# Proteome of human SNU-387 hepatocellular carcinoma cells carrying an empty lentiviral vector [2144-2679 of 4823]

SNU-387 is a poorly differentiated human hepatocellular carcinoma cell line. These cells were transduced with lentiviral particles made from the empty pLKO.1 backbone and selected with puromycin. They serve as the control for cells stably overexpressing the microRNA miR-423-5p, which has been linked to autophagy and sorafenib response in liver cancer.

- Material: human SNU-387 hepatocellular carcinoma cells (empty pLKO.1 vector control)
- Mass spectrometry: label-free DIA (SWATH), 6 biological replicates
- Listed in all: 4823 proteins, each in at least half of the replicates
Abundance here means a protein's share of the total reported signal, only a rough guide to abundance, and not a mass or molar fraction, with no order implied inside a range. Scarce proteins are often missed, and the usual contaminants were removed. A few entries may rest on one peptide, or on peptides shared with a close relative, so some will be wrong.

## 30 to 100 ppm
- AAMP Angio-associated migratory cell protein
- ABCD1 ATP-binding cassette sub-family D member 1
- ABLIM1 Actin-binding LIM protein 1
- ABRAXAS2 BRISC complex subunit Abraxas 2
- ACOX1 Peroxisomal acyl-coenzyme A oxidase 1
- ACOX3 Peroxisomal acyl-coenzyme A oxidase 3
- ACYP2 Acylphosphatase-2
- ADPGK ADP-dependent glucokinase
- ADSL Adenylosuccinate lyase
- AHCTF1 Protein ELYS
- ALDH4A1 Delta-1-pyrroline-5-carboxylate dehydrogenase, mitochondrial
- ALDH6A1 Methylmalonate-semialdehyde/malonate-semialdehyde dehydrogenase [acylating], mitochondrial
- ALOX12 Polyunsaturated fatty acid lipoxygenase ALOX12
- ALS2 Alsin
- ANAPC1 Anaphase-promoting complex subunit 1
- ANKRD17/ANKHD1 Ankyrin repeat domain-containing protein 17
- ANP32E Acidic leucine-rich nuclear phosphoprotein 32 family member E
- AP2A2 AP-2 complex subunit alpha-2
- AP2S1 AP-2 complex subunit sigma
- AP3S1 AP-3 complex subunit sigma-1
- ARF6 ADP-ribosylation factor 6
- ARHGEF7 Rho guanine nucleotide exchange factor 7
- ARL3 ADP-ribosylation factor-like protein 3
- ARL6IP1 ADP-ribosylation factor-like protein 6-interacting protein 1
- ARMC1 Armadillo repeat-containing protein 1
- ASAH1 Acid ceramidase
- ASAP2 Arf-GAP with SH3 domain, ANK repeat and PH domain-containing protein 2
- ASPSCR1 Tether containing UBX domain for GLUT4
- ATG9A Autophagy-related protein 9A
- ATP6V1B2 V-type proton ATPase subunit B, brain isoform
- ATP6V1H V-type proton ATPase subunit H
- ATXN10 Ataxin-10
- BCKDHB 2-oxoisovalerate dehydrogenase subunit beta, mitochondrial
- BCL10 B-cell lymphoma/leukemia 10
- BIRC6 Dual E2 ubiquitin-conjugating enzyme/E3 ubiquitin-protein ligase BIRC6
- BLMH Bleomycin hydrolase
- BRMS1 Breast cancer metastasis-suppressor 1
- BTBD2 BTB/POZ domain-containing protein 2
- BTF3L4 Transcription factor BTF3 homolog 4
- C2orf76 UPF0538 protein C2orf76
- C5orf22 UPF0489 protein C5orf22
- CAMK1 Calcium/calmodulin-dependent protein kinase type 1
- CAMK2D Calcium/calmodulin-dependent protein kinase type II subunit delta
- CARHSP1 Calcium-regulated heat-stable protein 1
- CARS2 Probable cysteine--tRNA ligase, mitochondrial
- CCAR1 Cell division cycle and apoptosis regulator protein 1
- CCDC22 Coiled-coil domain-containing protein 22
- CCDC25 Coiled-coil domain-containing protein 25
- CCDC50 Coiled-coil domain-containing protein 50
- CCDC88A Girdin
- CCDC9 Coiled-coil domain-containing protein 9
- CCDC93 Coiled-coil domain-containing protein 93
- CCN2 CCN family member 2
- CCNB1 G2/mitotic-specific cyclin-B1
- CCZ1B/CCZ1 Vacuolar fusion protein CCZ1 homolog B
- CD109 CD109 antigen
- CD276 CD276 antigen
- CD81 CD81 antigen
- CDC5L Cell division cycle 5-like protein
- CDC73 Parafibromin
- CDK5RAP3 CDK5 regulatory subunit-associated protein 3
- CFAP20 Cilia- and flagella-associated protein 20
- CFL2 Cofilin-2
- CHCHD2 Coiled-coil-helix-coiled-coil-helix domain-containing protein 2
- CHCHD3 MICOS complex subunit MIC19
- CHD4 Chromodomain-helicase-DNA-binding protein 4
- CIT Citron Rho-interacting kinase
- CLIC3 Chloride intracellular channel protein 3
- CLP1 Polyribonucleotide 5'-hydroxyl-kinase Clp1
- CLPB Mitochondrial disaggregase
- CNIH4 Protein cornichon homolog 4
- CNOT2 CCR4-NOT transcription complex subunit 2
- COA6 Cytochrome c oxidase assembly factor 6 homolog
- COG5 Conserved oligomeric Golgi complex subunit 5
- COG6 Conserved oligomeric Golgi complex subunit 6
- COL15A1 Collagen alpha-1(XV) chain
- COL5A2 Collagen alpha-2(V) chain
- COPS5 COP9 signalosome complex subunit 5
- CORO7 Coronin-7
- CPNE3 Copine-3
- CPSF2 Cleavage and polyadenylation specificity factor subunit 2
- CPT2 Carnitine O-palmitoyltransferase 2, mitochondrial
- CSK Tyrosine-protein kinase CSK
- CSTF2/CSTF2T Cleavage stimulation factor subunit 2
- CTBP2 C-terminal-binding protein 2
- CTNNB1 Catenin beta-1
- CTR9 RNA polymerase-associated protein CTR9 homolog
- CTSA Lysosomal protective protein
- CUX1 Homeobox protein cut-like 1
- CWF19L1 CWF19-like protein 1
- CYB5A Cytochrome b5
- CYP51A1 Lanosterol 14-alpha demethylase
- CZIB CXXC motif containing zinc binding protein
- DAP3 Small ribosomal subunit protein mS29
- DBI Acyl-CoA-binding protein
- DCAF8 DDB1- and CUL4-associated factor 8
- DCXR L-xylulose reductase
- DDAH2 Putative hydrolase DDAH2
- DDRGK1 DDRGK domain-containing protein 1
- DDX19A ATP-dependent RNA helicase DDX19A
- DDX42 ATP-dependent RNA helicase DDX42
- DECR1 2,4-dienoyl-CoA reductase [(3E)-enoyl-CoA-producing], mitochondrial
- DERL1 Derlin-1
- DFFA DNA fragmentation factor subunit alpha
- DHX30 ATP-dependent RNA helicase DHX30
- DHX38 Pre-mRNA-splicing factor ATP-dependent RNA helicase PRP16
- DIP2B Disco-interacting protein 2 homolog B
- DIS3 Exosome complex exonuclease RRP44
- DNAJA2 DnaJ homolog subfamily A member 2
- DNM2 Dynamin-2
- DNMT1 DNA (cytosine-5)-methyltransferase 1
- DOCK10 Dedicator of cytokinesis protein 10
- DOCK5 Dedicator of cytokinesis protein 5
- DPM1 Dolichol-phosphate mannosyltransferase subunit 1
- DRG1 Developmentally-regulated GTP-binding protein 1
- DSN1 Kinetochore-associated protein DSN1 homolog
- DUSP23 Dual specificity protein phosphatase 23
- E2F4 Transcription factor E2F4
- EBNA1BP2 Probable rRNA-processing protein EBP2
- EBP 3-beta-hydroxysteroid-Delta(8),Delta(7)-isomerase
- EDF1 Endothelial differentiation-related factor 1
- EED Polycomb protein EED
- EEFSEC Selenocysteine-specific elongation factor
- EIF1B/EIF1 Eukaryotic translation initiation factor 1b
- EIF2AK2 Interferon-induced, double-stranded RNA-activated protein kinase
- EIF2D Eukaryotic translation initiation factor 2D
- EIF4G3 Eukaryotic translation initiation factor 4 gamma 3
- EML4 Echinoderm microtubule-associated protein-like 4
- EPS8 Epidermal growth factor receptor kinase substrate 8
- ERGIC2 Endoplasmic reticulum-Golgi intermediate compartment protein 2
- ERMP1 Endoplasmic reticulum metallopeptidase 1
- EXOC3 Exocyst complex component 3
- EXOC4 Exocyst complex component 4
- EXOSC10 Exosome complex component 10
- EXOSC2 Exosome complex component RRP4
- EXOSC4 Exosome complex component RRP41
- EXOSC7 Exosome complex component RRP42
- FAM98B/FAM98A Protein FAM98B
- FBP1 Fructose-1,6-bisphosphatase 1
- FDX1 Adrenodoxin, mitochondrial
- FHOD1 FH1/FH2 domain-containing protein 1
- FIP1L1 Pre-mRNA 3'-end-processing factor FIP1
- FKBP5 Peptidyl-prolyl cis-trans isomerase FKBP5
- FNBP1 Formin-binding protein 1
- FTL Ferritin light chain
- FTSJ3 pre-rRNA 2'-O-ribose RNA methyltransferase FTSJ3
- FXR2 RNA-binding protein FXR2
- G3BP2 Ras GTPase-activating protein-binding protein 2
- GAMT Guanidinoacetate N-methyltransferase
- GAPVD1 GTPase-activating protein and VPS9 domain-containing protein 1
- GBP2 Guanylate-binding protein 2
- GCDH Glutaryl-CoA dehydrogenase, mitochondrial
- GCLC Glutamate--cysteine ligase catalytic subunit
- GEMIN5 Gem-associated protein 5
- GFM1 Elongation factor G, mitochondrial
- GFM2 Ribosome-releasing factor 2, mitochondrial
- GFUS GDP-L-fucose synthase
- GGACT Gamma-glutamylaminecyclotransferase
- GGCT Gamma-glutamylcyclotransferase
- GHITM Growth hormone-inducible transmembrane protein
- GIT1 ARF GTPase-activating protein GIT1
- GLMN Glomulin
- GLOD4 Glyoxalase domain-containing protein 4
- GMEB2 Glucocorticoid modulatory element-binding protein 2
- GMFB Glia maturation factor beta
- GNAQ Guanine nucleotide-binding protein G(q) subunit alpha
- GNG12 Guanine nucleotide-binding protein G(I)/G(S)/G(O) subunit gamma-12
- GNPAT Dihydroxyacetone phosphate acyltransferase
- GOLGA5 Golgin subfamily A member 5
- GOLGA7 Golgin subfamily A member 7
- GOLIM4 Golgi integral membrane protein 4
- GOLPH3L Golgi phosphoprotein 3-like
- GOSR2 Golgi SNAP receptor complex member 2
- GPN3 GPN-loop GTPase 3
- GPS1 COP9 signalosome complex subunit 1
- GPX1 Glutathione peroxidase 1
- GPX4 Phospholipid hydroperoxide glutathione peroxidase GPX4
- GRIPAP1 GRIP1-associated protein 1
- GRK2 Beta-adrenergic receptor kinase 1
- GSDMD Gasdermin-D
- GSDME Gasdermin-E
- GSK3A Glycogen synthase kinase-3 alpha
- GSK3B Glycogen synthase kinase-3 beta
- GTPBP10 GTP-binding protein 10
- H1-0 Histone H1.0
- HACD2 Very-long-chain (3R)-3-hydroxyacyl-CoA dehydratase 2
- HBS1L HBS1-like protein
- HCCS Holocytochrome c-type synthase
- HERC4 Probable E3 ubiquitin-protein ligase HERC4
- HIBADH 3-hydroxyisobutyrate dehydrogenase, mitochondrial
- HIRIP3 HIRA-interacting protein 3
- HLTF Helicase-like transcription factor
- HMCES Abasic site processing protein HMCES
- HNRNPUL1 Heterogeneous nuclear ribonucleoprotein U-like protein 1
- HSD17B12 Very-long-chain 3-oxoacyl-CoA reductase
- HSDL2 Hydroxysteroid dehydrogenase-like protein 2
- HSPA14 Heat shock 70 kDa protein 14
- HTRA3 Serine protease HTRA3
- IDH2 Isocitrate dehydrogenase [NADP], mitochondrial
- IGFBP5 Insulin-like growth factor-binding protein 5
- IK Protein Red
- IL6ST Interleukin-6 receptor subunit beta
- ILKAP Integrin-linked kinase-associated serine/threonine phosphatase 2C
- IMPA1 Inositol monophosphatase 1
- INTS7 Integrator complex subunit 7
- IPO8 Importin-8
- IQSEC1 IQ motif and SEC7 domain-containing protein 1
- IRAK1 Interleukin-1 receptor-associated kinase 1
- IWS1 Protein IWS1 homolog
- KCMF1 E3 ubiquitin-protein ligase KCMF1
- KIAA1217 Sickle tail protein homolog
- KIF1B Kinesin-like protein KIF1B
- KLC4 Kinesin light chain 4
- KNTC1 Kinetochore-associated protein 1
- KPNA4 Importin subunit alpha-3
- L3HYPDH Trans-3-hydroxy-L-proline dehydratase
- LARP4 La-related protein 4
- LARP7 La-related protein 7
- LARS2 Leucine--tRNA ligase, mitochondrial
- LAS1L Ribosomal biogenesis protein LAS1L
- LCMT1 Leucine carboxyl methyltransferase 1
- LIMD1 LIM domain-containing protein 1
- LLGL1 Lethal(2) giant larvae protein homolog 1
- LNPK Endoplasmic reticulum junction formation protein lunapark
- LOXL2 Lysyl oxidase homolog 2
- LRPAP1 Alpha-2-macroglobulin receptor-associated protein
- LRRC47 Leucine-rich repeat-containing protein 47
- LRRFIP2 Leucine-rich repeat flightless-interacting protein 2
- LSM2 U6 snRNA-associated Sm-like protein LSm2
- LSM4 U6 snRNA-associated Sm-like protein LSm4
- LSM8 U6 snRNA-associated Sm-like protein LSm8
- LUC7L/LUC7L2 Putative RNA-binding protein Luc7-like 1
- LZIC Protein LZIC
- LZTFL1 Leucine zipper transcription factor-like protein 1
- MAD2L1 Mitotic spindle assembly checkpoint protein MAD2A
- MAGED1 Melanoma-associated antigen D1
- MAK16 Protein MAK16 homolog
- MAN2A1 Alpha-mannosidase 2
- MAP7D1 MAP7 domain-containing protein 1
- MAPK1 Mitogen-activated protein kinase 1
- MAT2B Methionine adenosyltransferase 2 subunit beta
- MCTS1 Malignant T-cell-amplified sequence 1
- MECR Enoyl-[acyl-carrier-protein] reductase, mitochondrial
- METTL3 N(6)-adenosine-methyltransferase catalytic subunit METTL3
- MFN1 Mitofusin-1
- MFN2 Mitofusin-2
- MIA3 Transport and Golgi organization protein 1 homolog
- MIB1 E3 ubiquitin-protein ligase MIB1
- MOB1B/MOB1A MOB kinase activator 1B
- MOCOS Molybdenum cofactor sulfurase
- MON2 Protein MON2 homolog
- MPG DNA-3-methyladenine glycosylase
- MPST 3-mercaptopyruvate sulfurtransferase
- MRE11 Double-strand break repair protein MRE11
- MRPL1 Large ribosomal subunit protein uL1m
- MRPL11 Large ribosomal subunit protein uL11m
- MRPL13 Large ribosomal subunit protein uL13m
- MRPL2 Large ribosomal subunit protein uL2m
- MRPL27 Large ribosomal subunit protein bL27m
- MRPS11 Small ribosomal subunit protein uS11m
- MRPS28 Small ribosomal subunit protein bS1m
- MRPS31 Small ribosomal subunit protein mS31
- MTOR Serine/threonine-protein kinase mTOR
- NAA10 N-alpha-acetyltransferase 10
- NAB2 NGFI-A-binding protein 2
- NADSYN1 Glutamine-dependent NAD(+) synthetase
- NAGK N-acetyl-D-glucosamine kinase
- NAT10 RNA cytidine acetyltransferase
- NAXE NAD(P)H-hydrate epimerase
- NBN Nibrin
- NCAM1 Neural cell adhesion molecule 1
- NCAPD2 Condensin complex subunit 1
- NCAPH2 Condensin-2 complex subunit H2
- NCDN Neurochondrin
- NCSTN Nicastrin
- NDC1 Nucleoporin NDC1
- NDRG3 Protein NDRG3
- NDUFA12 NADH dehydrogenase [ubiquinone] 1 alpha subcomplex subunit 12
- NDUFAF2 NADH dehydrogenase [ubiquinone] 1 alpha subcomplex assembly factor 2
- NDUFB11 NADH dehydrogenase [ubiquinone] 1 beta subcomplex subunit 11, mitochondrial
- NDUFV2 NADH dehydrogenase [ubiquinone] flavoprotein 2, mitochondrial
- NECAP1 Adaptin ear-binding coat-associated protein 1
- NEDD8 Ubiquitin-like protein NEDD8
- NELFB Negative elongation factor B
- NES Nestin
- NFS1 Cysteine desulfurase
- NHLRC2 NHL repeat-containing protein 2
- NIF3L1 NIF3-like protein 1
- NIT1 Deaminated glutathione amidase
- NIT2 Omega-amidase NIT2
- NKAPL NKAP-like protein
- NOP10 H/ACA ribonucleoprotein complex subunit 3
- NOP9 Nucleolar protein 9
- NPC2 NPC intracellular cholesterol transporter 2
- NQO1 NAD(P)H dehydrogenase [quinone] 1
- NR3C1 Glucocorticoid receptor
- NRBP1 Nuclear receptor-binding protein
- NTMT1 N-terminal Xaa-Pro-Lys N-methyltransferase 1
- NUCB1 Nucleobindin-1
- NUDT1 Oxidized purine nucleoside triphosphate hydrolase
- NUP133 Nuclear pore complex protein Nup133
- NUP214 Nuclear pore complex protein Nup214
- NUP35 Nucleoporin NUP35
- NUP54 Nucleoporin p54
- NUP85 Nuclear pore complex protein Nup85
- NUP88 Nuclear pore complex protein Nup88
- NUTF2 Nuclear transport factor 2
- OCIAD1 OCIA domain-containing protein 1
- OGFR Opioid growth factor receptor
- OPA1 Dynamin-like GTPase OPA1, mitochondrial
- ORC2 Origin recognition complex subunit 2
- OSBPL8 Oxysterol-binding protein-related protein 8
- OSBPL9 Oxysterol-binding protein-related protein 9
- OSTC Oligosaccharyltransferase complex subunit OSTC
- OSTF1 Osteoclast-stimulating factor 1
- PABPN1 Polyadenylate-binding protein 2
- PAFAH1B2 Platelet-activating factor acetylhydrolase IB subunit alpha2
- PAPSS1 Bifunctional 3'-phosphoadenosine 5'-phosphosulfate synthase 1
- PAWR PRKC apoptosis WT1 regulator protein
- PBXIP1 Pre-B-cell leukemia transcription factor-interacting protein 1
- PDIA5 Protein disulfide-isomerase A5
- PDLIM2 PDZ and LIM domain protein 2
- PGLS 6-phosphogluconolactonase
- PGM2 Phosphopentomutase
- PHF3 PHD finger protein 3
- PHPT1 14 kDa phosphohistidine phosphatase
- PI4K2A Phosphatidylinositol 4-kinase type 2-alpha
- PIN4 Peptidyl-prolyl cis-trans isomerase NIMA-interacting 4
- PKD2 Polycystin-2
- PLCG1 1-phosphatidylinositol 4,5-bisphosphate phosphodiesterase gamma-1
- PLEKHA5 Pleckstrin homology domain-containing family A member 5
- PLEKHO2 Pleckstrin homology domain-containing family O member 2
- PLPBP Pyridoxal phosphate homeostasis protein
- PLXNB2 Plexin-B2
- PML Protein PML
- PMS2P11 Putative postmeiotic segregation increased 2-like protein 11
- PNPLA6 Patatin-like phospholipase domain-containing protein 6
- POLD1 DNA polymerase delta catalytic subunit
- POLDIP2 Polymerase delta-interacting protein 2
- POLR1A DNA-directed RNA polymerase I subunit RPA1
- POLR2E DNA-directed RNA polymerases I, II, and III subunit RPABC1
- POP1 Ribonucleases P/MRP protein subunit POP1
- PPA2 Inorganic pyrophosphatase 2, mitochondrial
- PPAN Suppressor of SWI4 1 homolog
- PPFIBP1 Liprin-beta-1
- PPIE Peptidyl-prolyl cis-trans isomerase E
- PPIL1 Peptidyl-prolyl cis-trans isomerase-like 1
- PPM1G Protein phosphatase 1G
- PPP1R8 Nuclear inhibitor of protein phosphatase 1
- PPP5C Serine/threonine-protein phosphatase 5
- PPP6R1 Serine/threonine-protein phosphatase 6 regulatory subunit 1
- PPTC7 Protein phosphatase PTC7 homolog
- PRAF2 PRA1 family protein 2
- PRC1 Protein regulator of cytokinesis 1
- PRKAR2A cAMP-dependent protein kinase type II-alpha regulatory subunit
- PRNP Major prion protein
- PRPF31 U4/U6 small nuclear ribonucleoprotein Prp31
- PRPSAP1 Phosphoribosyl pyrophosphate synthase-associated protein 1
- PSAP Prosaposin
- PSIP1 PC4 and SFRS1-interacting protein
- PSMD8 26S proteasome non-ATPase regulatory subunit 8
- PSMD9 26S proteasome non-ATPase regulatory subunit 9
- PSPC1 Paraspeckle component 1
- PSPH Phosphoserine phosphatase
- PTPA Serine/threonine-protein phosphatase 2A activator
- PTPRA Receptor-type tyrosine-protein phosphatase alpha
- PTPRE Receptor-type tyrosine-protein phosphatase epsilon
- PTPRK Receptor-type tyrosine-protein phosphatase kappa
- PURB Transcriptional regulator protein Pur-beta
- PVR Poliovirus receptor
- PXN Paxillin
- QDPR Dihydropteridine reductase
- QNG1 Queuosine 5'-phosphate N-glycosylase/hydrolase
- QSOX2 Sulfhydryl oxidase 2
- RAB11B Ras-related protein Rab-11B
- RAB24 Ras-related protein Rab-24
- RAB3GAP2 Rab3 GTPase-activating protein non-catalytic subunit
- RAB5B Ras-related protein Rab-5B
- RABGGTA Geranylgeranyl transferase type-2 subunit alpha
- RABIF Guanine nucleotide exchange factor MSS4
- RABL6 Rab-like protein 6
- RALB Ras-related protein Ral-B
- RANBP9 Ran-binding protein 9
- RAPH1 Ras-associated and pleckstrin homology domains-containing protein 1
- RARS2 Probable arginine--tRNA ligase, mitochondrial
- RBBP5 Retinoblastoma-binding protein 5
- RBCK1 RanBP-type and C3HC4-type zinc finger-containing protein 1
- RBM25 RNA-binding protein 25
- RBM26 RNA-binding protein 26
- RBM27 RNA-binding protein 27
- RBM28 RNA-binding protein 28
- RBM39 RNA-binding protein 39
- RBPJ Recombining binding protein suppressor of hairless
- RCN2 Reticulocalbin-2
- REPS2/REPS1 RalBP1-associated Eps domain-containing protein 2
- RFC2 Replication factor C subunit 2
- RIPK1 Receptor-interacting serine/threonine-protein kinase 1
- RMDN1 Regulator of microtubule dynamics protein 1
- RNASEH2A Ribonuclease H2 subunit A
- RNF114 E3 ubiquitin-protein ligase RNF114
- RO60 RNA-binding protein RO60
- ROMO1 Reactive oxygen species modulator 1
- RPL37 Large ribosomal subunit protein eL37
- RPL39/RPL39P5 Large ribosomal subunit protein eL39
- RSL1D1 Ribosomal L1 domain-containing protein 1
- RTCA RNA 3'-terminal phosphate cyclase
- RTN3 Reticulon-3
- RUNX2 Runt-related transcription factor 2
- SAFB2 Scaffold attachment factor B2
- SAMHD1 Deoxynucleoside triphosphate triphosphohydrolase SAMHD1
- SAP18 Histone deacetylase complex subunit SAP18
- SAR1B Small COPII coat GTPase SAR1B
- SCAMP3 Secretory carrier-associated membrane protein 3
- SCARB1 Scavenger receptor class B member 1
- SCYL1 N-terminal kinase-like protein
- SCYL2 SCY1-like protein 2
- SEC11A Signal peptidase complex catalytic subunit SEC11A
- SEC16A Protein transport protein Sec16A
- SELENOF Selenoprotein F
- SELENOT Thioredoxin reductase-like selenoprotein T
- SEPHS1 Selenide, water dikinase 1
- SEPTIN10 Septin-10
- SEPTIN8 Septin-8
- SF3B6 Splicing factor 3B subunit 6
- SFXN3 Sideroflexin-3
- SGPL1 Sphingosine-1-phosphate lyase 1
- SH3GL1 Endophilin-A2
- SHCBP1 SHC SH2 domain-binding protein 1
- SKIC3 Superkiller complex protein 3
- SLC12A2 Solute carrier family 12 member 2
- SLC16A1 Monocarboxylate transporter 1
- SLC25A10 Mitochondrial dicarboxylate carrier
- SLC31A1 High affinity copper uptake protein 1
- SLC33A1 Acetyl-coenzyme A transporter 1
- SLC38A10 Solute carrier family 38 member 10
- SLC9A6 Sodium/hydrogen exchanger 6
- SMAD3 Mothers against decapentaplegic homolog 3
- SMARCB1 SWI/SNF-related matrix-associated actin-dependent regulator of chromatin subfamily B member 1
- SMG8 Nonsense-mediated mRNA decay factor SMG8
- SMU1 WD40 repeat-containing protein SMU1
- SNRPA1 U2 small nuclear ribonucleoprotein A'
- SNX1 Sorting nexin-1
- SOX9 Transcription factor SOX-9
- SP100 Nuclear autoantigen Sp-100
- SPATS2L SPATS2-like protein
- SQSTM1 Sequestosome-1
- SRSF5 Serine/arginine-rich splicing factor 5
- SSH3 Protein phosphatase Slingshot homolog 3
- SSR3 Translocon-associated protein subunit gamma
- STAMBPL1 AMSH-like protease
- STARD7 StAR-related lipid transfer protein 7, mitochondrial
- STEAP3 Metalloreductase STEAP3
- STK10 Serine/threonine-protein kinase 10
- STK4 Serine/threonine-protein kinase 4
- STRN Striatin
- STX10 Syntaxin-10
- SUMO2 Small ubiquitin-related modifier 2
- SUN1 SUN domain-containing protein 1
- SUPT5H Transcription elongation factor SPT5
- SVIL Supervillin
- SYAP1 Synapse-associated protein 1
- TACC1 Transforming acidic coiled-coil-containing protein 1
- TASOR Protein TASOR
- TBC1D22A TBC1 domain family member 22A
- TBC1D9B TBC1 domain family member 9B
- TBK1 Serine/threonine-protein kinase TBK1
- TBL1X/TBL1Y/TBL1XR1 F-box-like/WD repeat-containing protein TBL1X
- TBRG4 FAST kinase domain-containing protein 4
- TCOF1 Treacle protein
- TENM3 Teneurin-3
- TFCP2 Alpha-globin transcription factor CP2
- TFPI Tissue factor pathway inhibitor
- TGFBR1 TGF-beta receptor type-1
- THOC3 THO complex subunit 3
- TIAL1 Nucleolysin TIAR
- TIGAR Fructose-2,6-bisphosphatase TIGAR
- TM9SF1 Transmembrane 9 superfamily member 1
- TMEM97 Sigma intracellular receptor 2
- TMF1 TATA element modulatory factor
- TMUB1 Transmembrane and ubiquitin-like domain-containing protein 1
- TOMM34 Mitochondrial import receptor subunit TOM34
- TOMM70 Mitochondrial import receptor subunit TOM70
- TOR1AIP1 Torsin-1A-interacting protein 1
- TOR1AIP2 Torsin-1A-interacting protein 2
- TP53I3 Quinone oxidoreductase PIG3
- TPD52 Tumor protein D52
- TRADD Tumor necrosis factor receptor type 1-associated DEATH domain protein
- TRAPPC4 Trafficking protein particle complex subunit 4
- TRIM56 E3 ubiquitin-protein ligase TRIM56
- TRIP12 E3 ubiquitin-protein ligase TRIP12
- TRIP6 Thyroid receptor-interacting protein 6
- TRIQK Triple QxxK/R motif-containing protein
- TRMT6 tRNA (adenine(58)-N(1))-methyltransferase non-catalytic subunit TRM6
- TRMT61A tRNA (adenine(58)-N(1))-methyltransferase catalytic subunit TRMT61A
- TRUB1 Pseudouridylate synthase TRUB1
- TSEN34 tRNA-splicing endonuclease subunit Sen34
- TSPAN15 Tetraspanin-15
- TSPO Translocator protein
- TSR1 Pre-rRNA-processing protein TSR1 homolog
- TUBG1 Tubulin gamma-1 chain
- TWF2 Twinfilin-2
- TXLNA Alpha-taxilin
- TXNDC12 Thioredoxin domain-containing protein 12
- TXNDC17 Thioredoxin domain-containing protein 17
- TYMS Thymidylate synthase
- UBE2M NEDD8-conjugating enzyme Ubc12
- UBE2Z Ubiquitin-conjugating enzyme E2 Z
- UBE3A Ubiquitin-protein ligase E3A
- UBL5 Ubiquitin-like protein 5
- UBLCP1 Ubiquitin-like domain-containing CTD phosphatase 1
- UBXN4 UBX domain-containing protein 4
- UGGT2 UDP-glucose:glycoprotein glucosyltransferase 2
- UNC119B Protein unc-119 homolog B
- USP39 Ubiquitin carboxyl-terminal hydrolase 39
- VAMP7 Vesicle-associated membrane protein 7
- VCPIP1 Deubiquitinating protein VCPIP1
- VPS18 Vacuolar protein sorting-associated protein 18 homolog
- VPS29 Vacuolar protein sorting-associated protein 29
- VPS4B Vacuolar protein sorting-associated protein 4B
- VPS53 Vacuolar protein sorting-associated protein 53 homolog
- WASF1 Actin-binding protein WASF1
- WBP4 WW domain-binding protein 4
- WDFY1 WD repeat and FYVE domain-containing protein 1
- WDR11 WD repeat-containing protein 11
- WDR12 Ribosome biogenesis protein WDR12
- WDR26 WD repeat-containing protein 26
- WDR33 pre-mRNA 3' end processing protein WDR33
- WDR36 WD repeat-containing protein 36
- WRNIP1 ATPase WRNIP1
- YIF1A Protein YIF1A
- YIPF6 Protein YIPF6
- YLPM1 YLP motif-containing protein 1
- ZC3H7B Zinc finger CCCH domain-containing protein 7B
- ZFYVE16 Zinc finger FYVE domain-containing protein 16
- ZNFX1 NFX1-type zinc finger-containing protein 1
- ZW10 Centromere/kinetochore protein zw10 homolog